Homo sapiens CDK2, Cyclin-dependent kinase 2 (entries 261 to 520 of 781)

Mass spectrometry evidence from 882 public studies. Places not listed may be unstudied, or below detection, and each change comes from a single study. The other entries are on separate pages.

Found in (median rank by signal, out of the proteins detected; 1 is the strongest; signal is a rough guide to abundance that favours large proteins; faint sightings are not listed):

  Capan-2 cells  rank 1800 of 3700 (2 studies, 1400 to 2200)
  BT-549 cells  rank 2300 of 5900 (4 studies, 1500 to 2700)
  colorectal cancer organoids  rank 2300 of 6300 (2 studies, 1900 to 2800)
  jejunal enteroids  rank 2400 of 6700 (1 study)
  OVCAR-3 cells  rank 2800 of 8700 (2 studies, 1300 to 4200)
  NCI-H1650 cells  rank 1700 of 3300 (1 study)
  RCC4 cells  rank 2400 of 6300 (1 study)
  lentoid bodies  rank 2800 of 8700 (1 study)
  mammary epithelial and breast cancer cell lines  rank 2000 of 4300 (1 study)
  A549 cells  rank 2500 of 6900 (21 studies, middle half 1700 to 3000)
  induced hepatocytes  rank 2300 of 5900 (1 study)
  N/TERT keratinocytes  rank 2100 of 4700 (1 study)
  SCaBER cells  rank 2200 of 5400 (1 study)
  double-positive cells  rank 2300 of 5800 (1 study)
  tonsil  rank 1400 of 2200 (1 study)
  BJ-5ta cells  rank 2400 of 6400 (1 study)
  neural stem cell spheroids  rank 1600 of 2600 (1 study)
  HEL92.1.7 cells  rank 2300 of 5800 (1 study)
  embryonic stem cells  rank 2600 of 7200 (5 studies, 2100 to 3400)
  LS174T cells  rank 2100 of 4700 (2 studies)
  LS180 cells  rank 3200 of 11000 (1 study)
  articular chondrocytes  rank 2600 of 7200 (1 study)
  H4 neuroglioma cells  rank 1800 of 3500 (1 study)
  frontal cortex  rank 1800 of 3700 (1 study)
  SK-BR-3 cells  rank 2300 of 5600 (1 study)
  HD-MB03 cells  rank 2000 of 4300 (2 studies, 1700 to 2300)
  HFF-1 cells (Homo sapiens with Human betaherpesvirus 5)  rank 2200 of 5100 (1 study)
  cultured breast cell line  rank 2600 of 6900 (1 study)
  iPSC-derived cardiomyocyte differentiation culture  rank 2000 of 4400 (1 study)
  Caco-2 cells (Homo sapiens with Severe acute respiratory syndrome coronavirus 2)  rank 2200 of 5100 (4 studies, 1600 to 3200)
  MV4-11 cells  rank 2500 of 6300 (6 studies, 1100 to 3000)
  NB4 cells  rank 2200 of 4900 (2 studies, 2000 to 2300)
  ovarian tumor  rank 2700 of 7300 (3 studies, 2500 to 2900)
  SW480 and SW620 cells  rank 1900 of 3700 (1 study)
  induced regulatory T cells  rank 1800 of 3500 (1 study)
  hepatocyte-like cells  rank 1800 of 3300 (1 study)
  ovarian clear cell carcinoma cells  rank 2400 of 6100 (1 study)
  SET-2 cells  rank 2400 of 5900 (1 study)
  NB1 cells  rank 2900 of 8300 (2 studies, 1500 to 4200)
  EOL-1 cells  rank 2400 of 5900 (1 study)
  bladder cancer cell lines  rank 2200 of 4900 (1 study)
  pluripotent stem cells  rank 2400 of 5600 (1 study)
  hTERT RPE-1 cells  rank 2700 of 7100 (3 studies, 2600 to 3400)
  HPNE cells  rank 2200 of 4900 (1 study)
  ChiPS4 cells  rank 2000 of 3900 (1 study)
  SeAx cells  rank 1900 of 3500 (1 study)
  diffuse intrinsic pontine glioma cells  rank 2000 of 3800 (1 study)
  OCI cells  rank 1700 of 2900 (1 study)
  NCI-H1568 cells  rank 2700 of 7200 (1 study)
  ventricular zone  rank 1600 of 2600 (1 study)
  iPSC-derived podocytes  rank 1900 of 3400 (1 study)
  frontal lobe  rank 1700 of 3000 (1 study)
  pancreatic duct-like organoids  rank 2300 of 5200 (2 studies, 2000 to 2600)
  cerebral organoids  rank 2600 of 6800 (5 studies, 890 to 3600)
  ES-2 cells  rank 2200 of 4800 (1 study)
  brainstem organoids  rank 1800 of 3000 (1 study)
  LNCaP AI cells  rank 2600 of 6700 (1 study)
  monocyte-derived mature dendritic cells (Homo sapiens with Human alphaherpesvirus 1)  rank 2000 of 3900 (1 study)
  KCNR cells  rank 3000 of 8700 (1 study)
  U937 cells  rank 2500 of 6100 (4 studies, 1800 to 2800)
  brain endothelial cells  rank 3000 of 8500 (1 study)
  H1975 cells  rank 1800 of 3000 (1 study)
  Calu-3 cells (Homo sapiens with Severe acute respiratory syndrome coronavirus 2)  rank 2800 of 7400 (4 studies, 2000 to 3700)
  podocytes  rank 1700 of 2700 (2 studies, 1600 to 1700)
  LNCaP cells  rank 2600 of 6400 (4 studies, 2000 to 3500)
  ACHN cells  rank 1900 of 3400 (1 study)
  iPSC-derived neuronal cells  rank 2900 of 7600 (1 study)
  BxPC-3 cells  rank 1900 of 3400 (2 studies)
  KURAMOCHI cells  rank 2400 of 5100 (1 study)
  SK-OV-3 cells  rank 2300 of 4800 (3 studies, 1700 to 2500)
  HT-1080 cells  rank 2400 of 5000 (5 studies, 800 to 2900)
  HCCLM3 cells  rank 2500 of 5800 (1 study)
  AC16 cells (Homo sapiens with Severe acute respiratory syndrome coronavirus 2)  rank 2200 of 4400 (1 study)
  NIH:OVCAR-3 cells  rank 2300 of 4900 (1 study)
  osteoblasts  rank 2800 of 7100 (1 study)
  HCT-15 cells  rank 2600 of 5900 (2 studies, 2200 to 2900)
  aortic endothelial cells  rank 2600 of 6100 (2 studies, 2000 to 3300)
  brain microvascular endothelial cells  rank 2300 of 4900 (5 studies, 2100 to 3300)
  colorectal tumor  rank 3000 of 8000 (2 studies, 2700 to 3400)
  SIG-M5 cells  rank 2600 of 5800 (1 study)
  A549-hACE2 cells (Homo sapiens with Severe acute respiratory syndrome coronavirus 2)  rank 2800 of 6700 (1 study)
  HepG2 cells  rank 2800 of 7000 (16 studies, middle half 2200 to 3200)
  RPE1 cells  rank 2100 of 3700 (2 studies, 1900 to 2300)
  patient-derived tumoroids  rank 2800 of 6600 (1 study)
  A549 cells (Homo sapiens with Severe acute respiratory syndrome coronavirus 2)  rank 2600 of 6000 (2 studies, 2300 to 3000)
  JSQ-3 cells  rank 1900 of 3300 (1 study)
  pancreatic cancer cells  rank 2900 of 7000 (2 studies, 2600 to 3100)
  prostate tumor orthograft (Homo sapiens with Mus musculus)  rank 1900 of 3000 (1 study)
  OV81.2 cells  rank 2900 of 7200 (1 study)
  BT-20 cells  rank 2700 of 6000 (2 studies, 1700 to 3600)
  HFF-1 cells  rank 2500 of 5400 (3 studies, 1800 to 2700)
  MM6 cells  rank 2600 of 5900 (1 study)
  blood neutrophils  rank 2300 of 4500 (2 studies, 2200 to 2500)
  OCI-AML2 cells  rank 2500 of 5200 (2 studies, 2100 to 2900)
  SEM cells  rank 3100 of 8100 (1 study)
  mature monocyte-derived dendritic cells (Homo sapiens with human herpesvirus 1)  rank 2100 of 3800 (1 study)
  renal proximal tubular epithelial cells (Homo sapiens with BK polyomavirus)  rank 3000 of 7500 (1 study)
  prostate cancer organoids  rank 2900 of 7100 (1 study)
  NCI-H292 cells  rank 2700 of 6000 (1 study)
  HPDE cells  rank 1700 of 2500 (1 study)
  mature monocyte-derived dendritic cells (Homo sapiens with human herpesvirus 2)  rank 2100 of 3800 (1 study)
  bone marrow mesenchymal stem cells  rank 2600 of 5500 (2 studies, 2500 to 2600)
  A549-hACE2 cells  rank 2800 of 6700 (1 study)
  MIA PaCa-2 cells  rank 2600 of 5700 (8 studies, middle half 2100 to 3000)
  OCI-AML3 cells  rank 2500 of 5200 (2 studies, 2400 to 2600)
  HEK293T cells (Homo sapiens with Severe acute respiratory syndrome coronavirus 2)  rank 2500 of 5200 (1 study)
  iPSC-derived myoblasts  rank 2600 of 5700 (1 study)
  SQ20B cells  rank 2000 of 3200 (1 study)
  kidney endothelial cells  rank 3200 of 8500 (1 study)
  SCC61 cells  rank 2000 of 3300 (1 study)
  AsPC-1 cells  rank 2600 of 5300 (2 studies, 2000 to 3100)
  pluripotent stem cell-derived neurons  rank 2200 of 4100 (1 study)
  Calu-3 cells  rank 3000 of 7400 (2 studies, 2500 to 3600)
  PC-3 cells  rank 2800 of 6400 (9 studies, middle half 1600 to 3100)
  A431/CCKBR cells  rank 2100 of 3500 (1 study)
  Mono-Mac-6 cells  rank 2700 of 6000 (1 study)
  Hs 578T cells  rank 2700 of 5600 (2 studies, 1300 to 4000)
  iPSC-derived cardiac cells  rank 3000 of 6800 (1 study)
  vertebra  rank 2700 of 5700 (1 study)
  lung endothelial cells  rank 3300 of 8500 (1 study)
  MO3.13 cells  rank 2000 of 3100 (1 study)
  sonicate fluid  rank 1900 of 2700 (1 study)
  urothelial cells (Homo sapiens with BK polyomavirus)  rank 3100 of 7500 (1 study)
  iPSC-derived microglia  rank 3000 of 6700 (2 studies, 2400 to 3500)
  skull  rank 2300 of 4200 (2 studies, 2200 to 2500)
  gastric cancer cell lines  rank 3100 of 7500 (1 study)
  liver sinusoidal endothelial cells  rank 3000 of 6800 (1 study)
  neurons  rank 2800 of 5800 (1 study)
  ovarian carcinoma  rank 2400 of 4400 (1 study)
  OE19 cells  rank 2100 of 3200 (1 study)
  HSMM-C3 cells  rank 2400 of 4100 (1 study)
  urothelial cells  rank 3200 of 7500 (1 study)
  umbilical vein endothelial cells  rank 2800 of 5900 (3 studies, 2700 to 3200)
  MCF7 and T47D cells  rank 3200 of 7400 (1 study)
  vertebra bone marrow  rank 2700 of 5400 (1 study)
  A-498 cells  rank 3200 of 7400 (1 study)
  ERα-CALUX cells  rank 2500 of 4700 (1 study)
  medulloblastoma  rank 3200 of 7700 (2 studies, 2400 to 4100)
  H9 embryonic stem cells  rank 2500 of 4600 (1 study)
  cholangiocytes  rank 3200 of 7500 (1 study)
  mature monocyte-derived dendritic cells  rank 2300 of 3800 (1 study)
  HUVEC  rank 3000 of 6500 (5 studies, 2000 to 3100)
  Kasumi-1 cells  rank 2400 of 4200 (3 studies, 1400 to 2800)
  germinal vesicle oocytes  rank 2900 of 6000 (1 study)
  DAOY cells  rank 2900 of 5900 (2 studies, 1700 to 4100)
  colon organoids  rank 3300 of 7500 (1 study)
  SW48 cells  rank 2200 of 3400 (1 study)
  HSC-6 cells  rank 2100 of 3200 (1 study)
  synovial membrane  rank 3200 of 7000 (1 study)
  iPSC-derived neurons  rank 3400 of 8200 (2 studies, 1500 to 5400)
  VL-17A cells  rank 3000 of 6100 (1 study)
  blood platelets  rank 2400 of 4100 (1 study)
  monocyte-derived mature dendritic cells  rank 2400 of 3900 (1 study)
  QH cells  rank 2300 of 3500 (1 study)
  LM2 cells  rank 3300 of 7400 (1 study)
  2102Ep cells  rank 2200 of 3200 (1 study)
  pelvis  rank 2800 of 5400 (1 study)
  fibroblasts (Homo sapiens with human cytomegalovirus)  rank 3100 of 6600 (1 study)
  HBEC3-KT cells  rank 2600 of 4600 (1 study)
  patient-derived glioblastoma cells  rank 2500 of 4100 (1 study)
  iPSC-derived cardiomyocytes  rank 3000 of 6200 (3 studies, 1700 to 3300)
  SK-N-BE(2) cells  rank 3100 of 6600 (2 studies, 2900 to 3300)
  BE(2)-C cells  rank 3300 of 7400 (1 study)
  SKM-1 cells  rank 3000 of 6000 (1 study)
  urothelial tumor cells  rank 2400 of 3700 (1 study)
  OKF6/TERT1 cells  rank 2500 of 4100 (1 study)
  ECRF24 cells  rank 2200 of 3300 (1 study)
  anterior lens capsule  rank 2900 of 5500 (1 study)
  endothelial colony forming cells  rank 3600 of 8300 (1 study)
  cancer-associated fibroblasts  rank 3200 of 6700 (2 studies, 2800 to 3600)
  RC-K8 cells  rank 3500 of 7800 (1 study)
  renal proximal tubular epithelial cells  rank 3400 of 7500 (1 study)
  endometrium  rank 2500 of 4000 (1 study)
  brain organoids (Homo sapiens with Oropouche virus)  rank 2900 of 5200 (1 study)
  keratinocytes  rank 2600 of 4200 (3 studies, 2000 to 2600)
  foreskin fibroblasts  rank 2800 of 4800 (1 study)
  skull bone marrow  rank 2600 of 4300 (1 study)
  OCI-AML5 cells  rank 3100 of 5900 (1 study)
  transplanted colon organoids  rank 3300 of 6700 (1 study)
  liver endothelial cells  rank 3700 of 8400 (1 study)
  pelvis bone marrow  rank 3000 of 5500 (1 study)
  microglia  rank 3500 of 7200 (1 study)
  HK-2 cells (Homo sapiens with Severe acute respiratory syndrome coronavirus 2)  rank 2700 of 4300 (1 study)
  SK-N-SH cells (Homo sapiens with Severe acute respiratory syndrome coronavirus 2)  rank 2800 of 4600 (1 study)
  CD34+ hematopoietic stem/progenitor cells  rank 3400 of 7000 (1 study)
  blood outgrowth endothelial cells  rank 3800 of 8300 (1 study)
  A549-ACE2 cells (Homo sapiens with Severe acute respiratory syndrome-related coronavirus)  rank 3100 of 5700 (1 study)
  colorectal adenoma  rank 3300 of 6300 (2 studies, 2900 to 3600)
  iPSC-derived endothelial cells  rank 3400 of 6700 (1 study)
  ME-1 cells  rank 3100 of 5800 (1 study)
  HepAD38 cells  rank 2700 of 4400 (1 study)
  induced neurons  rank 3700 of 7800 (2 studies, 3600 to 3700)
  OVSAHO cells  rank 2900 of 5000 (1 study)
  cardiac endothelial cells  rank 3800 of 8400 (1 study)
  KG-1 cells  rank 3200 of 6000 (1 study)
  breast  rank 3400 of 6600 (2 studies, 3100 to 3700)
  intestinal epithelial cell monolayers  rank 3100 of 5500 (1 study)
  bronchial epithelial cells (Homo sapiens with Severe acute respiratory syndrome-related coronavirus)  rank 3100 of 5400 (1 study)
  HFFF-TERT fibroblasts (Homo sapiens with Human betaherpesvirus 5)  rank 3500 of 7000 (2 studies, 3100 to 4000)
  SK-N-BE(2) cells (Homo sapiens with Human alphaherpesvirus 3)  rank 3200 of 5600 (1 study)
  skin tumor  rank 3400 of 6500 (1 study)
  bronchial epithelial cells (Homo sapiens with Severe acute respiratory syndrome coronavirus 2)  rank 3100 of 5400 (1 study)
  KG-1a cells  rank 3300 of 6000 (1 study)
  bronchoalveolar lavage fluid  rank 2900 of 4600 (1 study)
  monocyte-derived mature dendritic cells (Homo sapiens with Human alphaherpesvirus 2)  rank 2700 of 3900 (1 study)
  bronchial epithelial cells  rank 3200 of 5500 (1 study)
  A549-ACE2 cells (Homo sapiens with Severe acute respiratory syndrome coronavirus 2)  rank 3300 of 5700 (3 studies, 1800 to 4000)
  A549-ACE2 cells  rank 3300 of 5700 (3 studies, 1600 to 3900)
  KGN cells  rank 2800 of 4200 (2 studies, 2200 to 3500)
  iPSC-derived midbrain progenitor cells  rank 3600 of 6700 (1 study)
  skin  rank 3200 of 5300 (2 studies, 2900 to 3500)
  H4 cells  rank 3200 of 5100 (1 study)
  myotubes  rank 3100 of 4800 (1 study)
  MUTZ-3 cells  rank 2900 of 4200 (1 study)
  THP-1 macrophages  rank 3300 of 5600 (4 studies, 3200 to 4400)
  SNU-C5 cells (Homo sapiens with Escherichia coli)  rank 4200 of 9100 (1 study)
  brain  rank 3200 of 5100 (2 studies, 2100 to 4300)
  NT2-D1 cells  rank 3100 of 4800 (1 study)
  HPAF-II cells  rank 3200 of 4900 (1 study)
  SNU-C5 cells  rank 4000 of 8000 (1 study)
  SK-N-BE(2)-C cells  rank 3100 of 4700 (1 study)
  HFFF2 cells (Homo sapiens with Human betaherpesvirus 5)  rank 3800 of 6800 (1 study)
  peripheral blood mononuclear cells  rank 3600 of 6100 (4 studies, 3100 to 4600)
  medulloblastoma tumor  rank 4200 of 8300 (1 study)
  coronary artery endothelial cells  rank 3200 of 4800 (1 study)
  skin fibroblasts  rank 3100 of 4500 (3 studies, 1100 to 5700)
  dermal fibroblasts  rank 3700 of 6400 (3 studies, 3100 to 3800)
  head and neck squamous cell carcinoma tumor  rank 4500 of 9200 (1 study)
  liver  rank 3900 of 7000 (3 studies, 3400 to 4700)
  HFFF-TERT fibroblasts (Homo sapiens with human cytomegalovirus)  rank 3600 of 5800 (1 study)
  mesangial cells  rank 3900 of 6800 (1 study)
  liver metastasis  rank 3900 of 7000 (1 study)
  iPSC-derived astrocytes  rank 3900 of 6900 (3 studies, 3700 to 4500)
  dermal lymphatic endothelial cells  rank 3200 of 4600 (1 study)
  ARPE-19 cells  rank 3900 of 6600 (2 studies, 3300 to 4400)
  N/TERT-1 keratinocytes  rank 3900 of 6900 (1 study)
  enteroids  rank 3800 of 6300 (1 study)
  peripheral blood leukemia cells  rank 3600 of 5600 (3 studies, 3200 to 3700)
  differentiated neural progenitor cells  rank 3700 of 5900 (1 study)
  kidney tubular epithelial cells  rank 4700 of 9200 (1 study)
  lung  rank 3700 of 5800 (5 studies, 1000 to 4800)
  embryoid bodies  rank 4200 of 7200 (1 study)
  iPSC-derived neural cells  rank 4500 of 8300 (1 study)
  monocyte-derived macrophages  rank 3800 of 5900 (3 studies, 530 to 4300)
  OV231 cells  rank 4200 of 7200 (1 study)
  peripheral blood AML blasts  rank 3700 of 5500 (1 study)
  lung tumor  rank 4100 of 6800 (2 studies, 3700 to 4500)
  skin organoid epidermis  rank 4200 of 7100 (1 study)
  liver spheroids  rank 3900 of 5900 (1 study)
  tumor  rank 4000 of 6200 (1 study)
  low-grade serous ovarian carcinoma cell lines  rank 3800 of 5500 (1 study)
  heart left ventricle  rank 3800 of 5500 (1 study)
  kidney  rank 4100 of 6400 (1 study)
  pericytes  rank 4100 of 6500 (1 study)
  myocardium  rank 4000 of 6000 (1 study)
  iPSC-derived macrophages  rank 4400 of 7200 (2 studies, 3600 to 5300)
  pericytes (Homo sapiens with Human immunodeficiency virus 1 with Severe acute respiratory syndrome coronavirus 2)  rank 4200 of 6500 (1 study)
  THP-1 macrophages (Homo sapiens with Vaccinia virus)  rank 4500 of 7200 (1 study)
  exocrine pancreas  rank 4400 of 6700 (1 study)
  pericytes (Homo sapiens with Severe acute respiratory syndrome coronavirus 2)  rank 4400 of 6500 (1 study)